Igkv1-88, Immunoglobulin kappa chain variable 1-88 in Mus musculus [A0A140T8N1]

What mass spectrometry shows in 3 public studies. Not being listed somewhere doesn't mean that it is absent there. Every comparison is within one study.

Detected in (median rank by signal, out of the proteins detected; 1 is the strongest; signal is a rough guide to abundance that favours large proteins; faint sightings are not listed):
blood basophils  no. 1400 of 3700 (1 study)
astrocytes  no. 3100 of 5500 (1 study)

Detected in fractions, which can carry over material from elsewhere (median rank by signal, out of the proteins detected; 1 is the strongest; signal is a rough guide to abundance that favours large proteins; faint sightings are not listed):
blood plasma, extracellular vesicles  no. 410 of 1500 (1 study)